Arabidopsis thaliana At1g23180 (ARM repeat superfamily protein)

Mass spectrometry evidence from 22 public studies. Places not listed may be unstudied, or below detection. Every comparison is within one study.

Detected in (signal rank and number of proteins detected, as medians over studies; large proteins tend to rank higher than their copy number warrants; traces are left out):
seedling: rank 2200 of 5300 (8 studies, middle half 1700 to 2600)
cultured cells: rank 1700 of 2800 (1 study)
shoot: rank 2600 of 6000 (3 studies, 2500 to 2700)
root: rank 3400 of 7100 (2 studies, 2600 to 4300)
whole plant: rank 2800 of 4600 (5 studies, 1800 to 3200)
seed: rank 3900 of 7800 (1 study)

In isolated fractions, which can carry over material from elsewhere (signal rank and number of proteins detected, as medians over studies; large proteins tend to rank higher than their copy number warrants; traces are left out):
cell suspension culture, soluble fraction: rank 1700 of 6000 (1 study)

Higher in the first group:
72 h white light vs 0 h (etiolated) [whole seedlings of Arabidopsis thaliana Col-0 grown 3 days in the dark]: 1.8x (n=3)
96 h white light vs 0 h (etiolated) [whole seedlings of Arabidopsis thaliana Col-0 grown 3 days in the dark]: 1.8x (n=3)
bpg2-2 mutant vs wild type [3-day-old Arabidopsis thaliana seedlings]: 3.6x (n=3)
heterozygous uS10c deletion vs wild type [3-day-old Arabidopsis thaliana seedlings]: 3.2x (n=3)
bpg2 mutant with heterozygous uS10c deletion vs wild type [3-day-old Arabidopsis thaliana seedlings]: 2.3x (n=3)

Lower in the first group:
nitrogen starvation vs control with nitrogen [Arabidopsis thaliana Col-0 plants]: 2.6x (n=4)
carbon starvation vs control with carbon, in atg5 knockout [Arabidopsis thaliana plants]: 3.8x (n=4)
nitrogen starvation vs control with nitrogen, in atg5 knockout [Arabidopsis thaliana plants]: 2.8x (n=4)
nitrogen starvation vs control with nitrogen, in atg7 knockout [Arabidopsis thaliana plants]: 3.2x (n=4); this study has 2 more such comparisons